== CHKA, Choline kinase alpha, Homo sapiens ==

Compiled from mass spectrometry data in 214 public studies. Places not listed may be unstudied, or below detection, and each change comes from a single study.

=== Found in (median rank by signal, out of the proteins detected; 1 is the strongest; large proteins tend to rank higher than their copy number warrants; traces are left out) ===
  Huh7 cells (Homo sapiens with SARS coronavirus) — #1800 of 6500 (1 study)
  melanoma cells — #2400 of 7400 (1 study)
  QBI-293 cells — #2300 of 7000 (1 study)
  NCI-H1975 cells — #2600 of 7900 (1 study)
  BE(2)-C cells — #2500 of 7400 (1 study)
  Huh7 cells — #2700 of 7600 (7 studies, 1500 to 5100)
  Huh-7 Lunet cells — #1600 of 2700 (1 study)
  sperm — #2800 of 6800 (2 studies, 2500 to 3100)
  hESC-derived organoids — #3100 of 7200 (1 study)
  SCaBER cells — #2700 of 5400 (1 study)
  SW620 cells — #3200 of 7300 (2 studies, 2700 to 3800)
  Huh7 cells (Homo sapiens with MERS coronavirus) — #3100 of 6900 (1 study)
  MIA PaCa-2 cells — #3200 of 6900 (2 studies, 1900 to 4400)
  MEL202 R625G-DEG cells — #3400 of 7900 (1 study)
  Merkel cell carcinoma xenograft tumor (Homo sapiens with Mus musculus) — #4000 of 11000 (1 study)
  HPAC cells — #3000 of 6100 (1 study)
  A2780 cells — #3300 of 7600 (2 studies, 2000 to 4700)
  COR-L24 cells — #3600 of 8500 (1 study)
  Caco-2 cells — #2900 of 5700 (4 studies, 1800 to 3600)
  medulloblastoma — #3500 of 8200 (1 study)
  medulloblastoma tumor — #3500 of 8300 (1 study)
  HepG2 cells — #3500 of 7800 (11 studies, middle half 3200 to 3800)
  MDA-MB-468 cells — #3300 of 6700 (3 studies, 3200 to 4100)
  THP-1 macrophages — #3400 of 7100 (1 study)
  NB1 cells — #3300 of 6700 (1 study)
  LM2 cells — #3500 of 7400 (1 study)
  A375 cells — #3800 of 8500 (2 studies, 3100 to 4400)
  HCCLM3 cells — #3100 of 5800 (1 study)
  SW480 cells — #3700 of 7900 (5 studies, 3200 to 4200)
  THP-1 macrophages (Homo sapiens with Vaccinia virus) — #3500 of 7200 (1 study)
  SNU-387 cells — #3300 of 6300 (2 studies, 3200 to 3400)
  KBM-7 cells — #3700 of 7500 (1 study)
  iPSC-derived dopaminergic neurons — #4000 of 8800 (1 study)
  NT2-D1 cells — #3000 of 5000 (1 study)
  BT-474 cells — #3300 of 5800 (4 studies, 2300 to 4700)
  iPSC-derived neurons — #3900 of 8100 (3 studies, 3700 to 4600)
  RKO cells — #3600 of 7000 (3 studies, 3500 to 4800)
  BT-549 cells — #3000 of 4800 (1 study)
  LPS141 cells — #4000 of 8200 (1 study)
  22Rv1 cells — #3800 of 7300 (1 study)
  differentiated neural progenitor cells — #3400 of 5900 (1 study)
  BLM cells — #3900 of 7700 (1 study)
  Caco-2 cells (Homo sapiens with Severe acute respiratory syndrome coronavirus 2) — #3100 of 4900 (3 studies, 2200 to 3800)
  LNCaP cells — #4300 of 8800 (1 study)
  MNT-1 cells — #3400 of 5800 (2 studies, 2300 to 4600)
  Panc 10.05 cells — #3400 of 5500 (1 study)
  A549 cells — #4100 of 8100 (7 studies, 3100 to 6100)
  cancer cell lines — #3700 of 6600 (1 study)
  T47D cells — #3400 of 5300 (2 studies, 2600 to 4100)
  KM12L4a cells — #3400 of 5600 (1 study)
  SK-BR-3 cells — #3400 of 5600 (1 study)
  MDA-MB-231-LM2 cells — #3400 of 5600 (1 study)
  MDA-MB-231 cells — #3900 of 7100 (8 studies, middle half 3300 to 5000)
  SK-MEL-147 cells — #4200 of 8000 (1 study)
  induced neurons — #4100 of 7600 (3 studies, 3700 to 4200)
  H460 cells — #3800 of 6500 (1 study)
  EGI-1 cells — #3600 of 5800 (1 study)
  GSC456 glioblastoma stem cells — #3900 of 7000 (1 study)
  induced pluripotent stem cells — #4200 of 7900 (10 studies, middle half 3800 to 4600)
  prostate cancer cells — #4700 of 9600 (1 study)
  telencephalic organoids — #3700 of 5900 (1 study)
  colon organoids — #4000 of 6800 (1 study)
  AML cells — #3900 of 6600 (1 study)
  PSN1 cells — #4600 of 8900 (1 study)
  Hep3B2.1-7 cells — #4000 of 6600 (1 study)
  Huh7 cells (Homo sapiens with Severe acute respiratory syndrome coronavirus 2) — #4300 of 7600 (1 study)
  glioblastoma cells — #4200 of 7200 (1 study)
  embryoid bodies — #4800 of 9500 (1 study)
  PC-3 cells — #4300 of 7600 (3 studies, 4100 to 4300)
  SEM cells — #4500 of 8100 (1 study)
  H441 cells — #4400 of 7700 (2 studies, 4200 to 4500)
  EBC-1 cells — #4200 of 7100 (1 study)
  anterior lens capsule — #3700 of 5500 (1 study)
  cerebral organoids — #4200 of 6800 (3 studies, 3700 to 5400)
  A549 cells (Homo sapiens with Simian adenovirus Y25 with Severe acute respiratory syndrome coronavirus 2) — #4100 of 6400 (1 study)
  SNU-C5 cells — #4600 of 8000 (1 study)
  SNU-C5 cells (Homo sapiens with Escherichia coli) — #4900 of 9100 (1 study)
  Calu-3 cells (Homo sapiens with Severe acute respiratory syndrome coronavirus 2) — #4400 of 7500 (2 studies, 4300 to 4500)
  Flp-In T-REx 293 cells — #4700 of 8300 (1 study)
  HCT116 cells — #4400 of 7400 (7 studies, 3100 to 6700)
  cultured breast cell line — #4300 of 6900 (1 study)
  THP-1 cells — #4000 of 5900 (1 study)
  Calu-3 cells — #4500 of 7400 (2 studies, 4300 to 4700)
  lentoid bodies — #4800 of 8700 (1 study)
  K562 cells — #4500 of 7600 (8 studies, middle half 4100 to 4800)
  MCF7 cells — #4700 of 8100 (6 studies, 3700 to 5400)
  OPM-2 cells — #4800 of 8100 (1 study)
  HEK293T cells — #5000 of 9000 (4 studies, 3800 to 5900)
  IMR-90 cells — #4600 of 7500 (1 study)
  HAP1 cells — #4700 of 7600 (5 studies, 3100 to 6000)
  GAMG cells — #4600 of 7400 (1 study)
  K029A cells — #4400 of 6600 (1 study)
  1321N1 cells — #5600 of 11000 (1 study)
  trophectoderm-like cells — #5000 of 8600 (1 study)
  GP2d cells — #4400 of 6700 (1 study)
  VCaP cells — #4500 of 7100 (1 study)
  MFM223 and MDA-MB-231 cells — #4500 of 6900 (1 study)
  Panc-1 cells — #4400 of 6600 (5 studies, 3200 to 5300)
  HT-29 cells — #5000 of 8300 (4 studies, 4400 to 6000)
  U-87 MG cells — #4800 of 7900 (2 studies, 4800 to 4900)
  HEK293 cells — #5000 of 8200 (11 studies, middle half 4800 to 5200)
  jejunal mucosa — #4400 of 6400 (1 study)
  cancer-associated fibroblasts — #4400 of 6400 (1 study)
  Flp-In 293 cells — #4800 of 7700 (1 study)
  SK-N-BE(2) cells — #4800 of 7600 (1 study)
  Jurkat cells — #4800 of 7600 (2 studies, 4300 to 5400)
  neural progenitor cells — #4800 of 7500 (2 studies, 4400 to 5300)
  foreskin fibroblasts — #5300 of 9000 (1 study)
  A431 cells — #5100 of 8000 (2 studies, 5000 to 5100)
  293T cells (Homo sapiens with Severe acute respiratory syndrome coronavirus 2) — #5000 of 7600 (1 study)
  293T cells — #5000 of 7600 (1 study)
  D283 Med cells — #5600 of 9600 (1 study)
  SK-MEL-28 cells — #6000 of 11000 (1 study)
  HaCaT cells — #5300 of 8400 (1 study)
  iPSC-derived neural cells — #5300 of 8300 (1 study)
  T24 cells — #5100 of 7700 (2 studies, 3900 to 6400)
  SK-MEL-2 cells — #5200 of 8000 (1 study)
  iPSC-derived retinal pigment epithelium — #5100 of 7600 (1 study)
  MV4-11 cells — #5000 of 7400 (3 studies, 3700 to 5800)
  LP-1 cells — #5300 of 8100 (1 study)
  SH-SY5Y cells — #5300 of 8000 (4 studies, 4700 to 6100)
  kidney endothelial cells — #5500 of 8500 (1 study)
  cardiac endothelial cells — #5500 of 8400 (1 study)
  blood outgrowth endothelial cells — #5500 of 8300 (1 study)
  NALM-6 cells — #5400 of 8100 (1 study)
  LS1034 cells — #5400 of 7900 (1 study)
  KYSE-270 cells — #5600 of 8300 (1 study)
  NCI-H2030 cells — #5400 of 7900 (1 study)
  U2OS cells — #5700 of 8700 (3 studies, 4800 to 6300)
  TT cells — #5500 of 8100 (1 study)
  embryonic stem cells — #5900 of 9300 (2 studies, 5400 to 6500)
  NCI-H660 cells — #6100 of 9500 (1 study)
  iPSC-derived macrophages — #6000 of 9100 (1 study)
  lung endothelial cells — #5800 of 8500 (1 study)
  T-REx-293 cells — #6000 of 8900 (1 study)
  liver endothelial cells — #5900 of 8400 (1 study)
  LS180 cells — #7500 of 11000 (1 study)

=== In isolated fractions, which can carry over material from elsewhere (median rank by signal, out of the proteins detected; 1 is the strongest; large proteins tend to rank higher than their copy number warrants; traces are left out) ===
  Huh7 cells, cytoplasm — #1400 of 5700 (1 study)

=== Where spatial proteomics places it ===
  cytosol — HEK293 cells, SGBS adipocytes, SGBS preadipocytes, iNeurons
  cytosol, including cytoskeleton — MCF7 cells

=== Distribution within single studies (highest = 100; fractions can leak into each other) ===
  HCC1937 cells 100, HCC1954 cells 72, SK-BR-3 cells 69, HCC1187 cells 67, down to HCC70 cells 46
  induced pluripotent stem cells 100, RKO cells 96, HT-29 cells 54
  COR-L24 cells 100, TT cells 31, KYSE-270 cells 27, SU.86.86 cells 7
  Huh7 cells 100, Hep3B cells 75, HepG2 cells 50, HuH-6 cells 34, down to SNU-182 cells 4
  NCI-H1975 cells 100, LPS141 cells 45, BLM cells 42, SK-MEL-147 cells 37, down to NCI-H2030 cells 17
  HPAC cells 100, Panc 10.05 cells 71, PANC-1 cells 47, SW1990 cells 23, down to MIA PaCa-2 cells 17
  Huh7 cells 100, Hep3B cells 76, HepG2 cells 51, PH5CM-LTb1 cells 40, down to SNU-182 cells 4
  MOLM-16 cells 100, K562 cells 48, NOMO-1 cells 40

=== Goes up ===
  human 22Rv1 prostate cancer cells vs human RWPE-1 benign prostate epithelial cells | 22Rv1 prostate cancer cells vs benign RWPE-1 cells, both in MEM | 1.6× (n=3)
  human DLD-1 colorectal cancer cells | WEHI-092 (10 µM, 6 h) vs DMSO | 1.6× (n=5)
  human DLD-1 colorectal adenocarcinoma cells | WEHI-092 (6 h) vs DMSO | 1.6× (n=5)
  laser-microdissected epithelial cells from human fallopian tube lesions and high-grade serous carcinoma | invasive carcinoma vs FOXJ1-negative epithelium | 1.8× (n=6)
  patient-derived GNS166 glioma stem cells cultured as adherent neural stem cell cultures | 5 µM FRB44 vs untreated | 1.8× (n=4)
  patient-derived GNS166 glioma stem cells cultured as adherent neural stem cell cultures | 5 µM FRB56 vs untreated | 1.6× (n=4)
  human HT-1080 fibrosarcoma cells | elesclomol with CuCl2 vs vehicle (DMSO) | 2.4× (n=3)
  human hiPSC-derived Ngn2-induced neurons vs human hiPSCs | Ngn2-induced neurons (18 days) vs hiPSCs | 3.9× (n=2)
  human induced pluripotent stem cells 201B7 vs human dermal fibroblasts HDF1388 in culture | iPSC 201B7 vs parental dermal fibroblasts | 1.7× (n=3)
  human LNCaP cells grown in charcoal-stripped serum medium | 10 nM R1881 vs ethanol vehicle | 1.9× (n=3)
  human PC3 prostate cancer cells vs human RWPE-1 benign prostate epithelial cells | PC3 prostate cancer cells vs benign RWPE-1 cells, both in MEM | 1.8× (n=3)
  human PSN1 pancreatic cancer cells | JNJ-64619178 plus indisulam (96 h) vs DMSO | 1.8× (n=8)
  human ReNcell neural stem cells differentiated into neurons | day 8 vs day 0 of neuronal induction, 3D culture | 1.3× (n=2)
  human induced pluripotent stem cell-derived retinal pigment epithelium monolayers | 48 h after enzymatic dissociation vs undissociated monolayer | 1.3× (n=3)
  in vitro differentiated human SGBS adipocytes | 10 µM TBBPA vs DMSO (8 days) | 1.5× (n=4)
  human SH-SY5Y neuroblastoma cells | differentiated vs undifferentiated, wild type | 2.6× (n=3)
  human SK-N-BE2 neuroblastoma cells | VZV infection (48 h) vs uninfected | 1.7× (n=12)
  human SK-N-BE2 neuroblastoma cells | VZV infection (22 h) vs uninfected | 1.9× (n=4)
  human SK-N-BE2 neuroblastoma cells | VZV infection (30 h) vs uninfected | 1.7× (n=4)
  human U251 glioblastoma cells under continuous temozolomide treatment | temozolomide for 6 days vs untreated | 2.3× (n=5)
  human U251 glioblastoma cells under continuous temozolomide treatment | temozolomide for 10 days vs untreated | 1.5× (n=5)
  human VCaP prostate cancer cells after 2 days in hormone-deprived medium | 1 nM R1881 for 14 h vs DMSO | 2.4× (n=3)
  human VCaP prostate cancer cells after 2 days in hormone-deprived medium | 1 nM R1881 for 28 h vs DMSO | 1.9× (n=3)
  human VL-17A cells (HepG2 derivative overexpressing alcohol dehydrogenase and CYP2E1) | 100 mM ethanol for 48 h vs untreated | 1.5× (n=5)

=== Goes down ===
  human A549 lung epithelial cells carrying an ISG15-promoter Renilla reporter (AIR cells) | IFN-beta deltaS13 10x vs mock | 1.6× (n=3)
  human Calu-3 lung adenocarcinoma cells | alpha variant SARS-CoV-2 (3 days) vs not infected | 1.3× (n=3)
  10-week cortical organoids differentiated from human induced pluripotent stem cells vs human induced pluripotent stem cells (UCLiOO017-A-1 line) | cortical organoids (IDMA medium) vs undifferentiated iPSCs | 2.8× (n=3)
  cultured human cells (FamC set) | Torin vs DMSO | 1.7× (n=4)
  cultured human cells | FBL knockdown vs scrambled control, 96 h | 1.4× (n=3)
  embryoid bodies differentiated from human hi12 iPSCs vs human hi12 induced pluripotent stem cells | embryoid bodies vs iPSCs | 1.5× (n=3)
  embryoid bodies differentiated from human HS980 embryonic stem cells vs human HS980 embryonic stem cells | embryoid body differentiation vs undifferentiated stem cells | 1.5× (n=3)
  FACS-sorted erythroid cells from in vitro differentiation of human CD34+ hematopoietic stem and progenitor cells | orthochromatic stage vs polychromatophilic stage | quantified only in Poly (n=4)
  human GSC456 glioblastoma stem cells | YRDC knockdown vs control knockdown, both in high threonine medium | 1.6× (n=4)
  human HEK293 cells | cycloheximide (100 µg/ml, 24 h) vs DMSO | 1.3× (n=3)
  human HEK293T cells | NDUFAF1 knockout vs wild type | 2× (n=3)
  human HEK293T cells | NDUFB3 knockout vs wild type | 2.4× (n=3)
  human HEK293T cells | NDUFB10 knockout vs wild type | 2.1× (n=3)
  human HEK293T cells | TIMMDC1 knockout vs wild type | 1.5× (n=3)
  human HEK293T cells | ATP5PD knockout vs wild type | 1.6× (n=3)
  human Hep3B hepatoma cells with endogenous PNPLA3 (HiBiT-tagged) | PNPLA3-I148M vs wild-type PNPLA3 | 1.4× (n=8)
  human Hep3B hepatoma cells with endogenous PNPLA3 (HiBiT-tagged) | PNPLA3-I148M vs wild-type PNPLA3, both treated with oleic acid for 16 h | 1.4× (n=8)
  hepatic progenitor cells (day 9 of differentiation) derived from human embryonic stem cells | HNF4A DNA-binding domain deletion vs wild type, at day 9 | 2.1× (n=4)
  hepatic progenitor cells (day 9 of differentiation) derived from human embryonic stem cells | HNF4A SUMO consensus motif mutant (K365R, D367A) vs wild type, at day 9 | 2× (n=4)
  human Huh7.5 hepatoma cells transduced with lentivirus | Zika virus infection vs mock, in empty-vector control cells | 5.1× (n=4)
  H9 human embryonic stem cells differentiating into induced neurons by NGN2 induction | day 6 vs day 0 of neuronal differentiation | 1.3× (n=2)
  H9 human embryonic stem cells differentiating into induced neurons by NGN2 induction | day 8 vs day 0 of neuronal differentiation | 1.5× (n=2)
  H9 human embryonic stem cells differentiating into induced neurons by NGN2 induction | day 10 vs day 0 of neuronal differentiation | 1.4× (n=2)
  human induced pluripotent stem cells differentiated into keratinocytes in culture | day 17 of differentiation vs day 0 | 1.5× (n=5)
  human KOLF2.1J iPSCs differentiated into neurons in culture | day 3 of neuronal differentiation vs undifferentiated iPSCs | 1.7× (n=5)
  human KOLF2.1J iPSCs differentiated into neurons in culture | day 7 of neuronal differentiation vs undifferentiated iPSCs | 2.3× (n=5)
  human KOLF2.1J iPSCs differentiated into neurons in culture | day 10 of neuronal differentiation vs undifferentiated iPSCs | 2.6× (n=5)
  human KOLF2.1J iPSCs differentiated into neurons in culture | day 14 of neuronal differentiation vs undifferentiated iPSCs | 2.5× (n=5); this study has 2 more such comparisons
  human Ff-I01 iPSCs differentiated into hepatocyte-like cells in 2D culture | day 7 of differentiation vs day 0 iPSCs | 1.6× (n=3)
  human JeKo-1 mantle cell lymphoma cells with CRISPR activation | CTL019 CAR-T cells (3 days) vs no CAR-T cells, non-targeting control | 1.9× (n=3)
  human K029A melanoma cells | pitavastatin (24 h) vs DMSO, in BRAF-inhibitor resistant cells | 1.3× (n=3)
  human K029A melanoma cells | chronic BRAF-inhibitor resistant vs parental, both DMSO-treated | 1.4× (n=3)
  human LM3 hepatocellular carcinoma cells | MALAT1 knockdown vs negative control | quantified only in control (n=3)
  human LNCaP cells | compound T (48 h) vs DMSO | 1.7× (n=3)
  human MCF7 breast cancer cells | tamoxifen-resistant (TAMR) vs parental, both serum-starved and unstimulated | 1.6× (n=3)
  human MDA-MB-231 triple-negative breast cancer cells | radioresistant vs parental (radiosensitive) | 3.7× (n=3)
  human MIA PaCa-2 pancreatic cancer cells | JPH203 vs untreated | 1.6× (n=3)
  human PaTu-8902 pancreatic cancer cells | 500 nM brequinar (24 h) vs DMSO | 1.7× (n=3)
  human PaTu-8902 pancreatic cancer cells | 5 uM brequinar (24 h) vs DMSO | 1.8× (n=3)
  human PaTu-8902 pancreatic cancer cells | 500 nM brequinar (7 days) vs DMSO | 2.4× (n=3)
  human PaTu-8902 pancreatic cancer cells | 5 uM brequinar (7 days) vs DMSO | 2× (n=3)
  human PaTu-8988T pancreatic cancer cells | 500 nM brequinar (24 h) vs DMSO | 2× (n=3)
  human PaTu-8988T pancreatic cancer cells | 5 uM brequinar (24 h) vs DMSO | 2.3× (n=3)
  human PC3 cells | compound T (48 h) vs DMSO | 2.1× (n=3)
  human RWPE-1 benign prostate epithelial cells | KSFM vs MEM culture medium in RWPE-1 cells | 1.5× (n=3)
  human SKOV3-IP1 ovarian cancer cells | 500 nM decitabine vs untreated | quantified only in control (n=3)
  human SW1222 colorectal cancer cells | acidic pH 6.4 vs pH 7.4, both in hypoxia | 1.5× (n=3)

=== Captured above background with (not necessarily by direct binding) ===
  avidin pull-downs of the soluble fraction from human A549 cells | ILS-1 probe with UV crosslinking vs DMSO | 3.4× (n=6)
  anti-His magnetic bead pull-downs from lysates of human Huh7 cells | His-VHHp62 pull-down vs beads without VHHp62 | 3× (n=3)

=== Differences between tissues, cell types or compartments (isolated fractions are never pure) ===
  Homo sapiens | foreskin fibroblasts vs HS980 embryonic stem cells | 1.4× lower (n=3)
  Homo sapiens | HepG2 cells vs PH5CH hepatocytes | 1.9× higher (n=3)
  Homo sapiens | HLE cells vs PH5CH hepatocytes | 2.7× lower (n=3)
  Homo sapiens | HT-29 cells vs iPSCs | 1.8× lower (n=3)